SM 44:4;O2

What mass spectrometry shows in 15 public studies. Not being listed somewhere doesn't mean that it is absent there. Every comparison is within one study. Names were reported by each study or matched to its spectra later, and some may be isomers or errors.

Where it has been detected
* left ventricle (Homo sapiens); 2 studies
* liver (Mus musculus); 2 studies
* skeletal muscle (Danio rerio); 1 study
* blood plasma (Homo sapiens); 1 study
* 22Rv1 cells (Homo sapiens); 1 study
* A375 cells (Homo sapiens); 1 study
* aortic valve (Homo sapiens); 1 study
* MIA PaCa-2 cells (Homo sapiens); 1 study
* white adipose tissue (Homo sapiens); 1 study
* blood plasma (Mus musculus); 1 study
* liver tumor (Mus musculus); 1 study
* CD8+ T cells (Mus musculus); 1 study
* pancreatic tumor cancer cells (Mus musculus); 1 study
* bone marrow-derived macrophages (Mus musculus); 1 study
* blood serum (Rattus norvegicus); 1 study

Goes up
* fibrotic vs mildly diseased section, in tricuspid aortic valve tissue from female patients with fibro-calcific aortic valve disease: 4.9x (n=6)
* calcific vs mildly diseased section, in tricuspid aortic valve tissue from female patients with fibro-calcific aortic valve disease: 6.1x (n=6)
* calcific vs mildly diseased section, in tricuspid aortic valve tissue from male patients with fibro-calcific aortic valve disease: 2.5x (n=8)
* phosphoethanolamine (1 day) vs control medium, in activated OT-I CD8+ T cells from mice expanded in culture: 2.2x (n=5)
* phosphoethanolamine (3 days) vs control medium, in activated OT-I CD8+ T cells from mice expanded in culture: 2.8x (n=5)
* phosphoethanolamine (5 days) vs control medium, in activated OT-I CD8+ T cells from mice expanded in culture: 3.5x (n=5)

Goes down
* LPS plus IFNγ vs untreated, in bone marrow-derived macrophages from mice: 1.9x (n=4)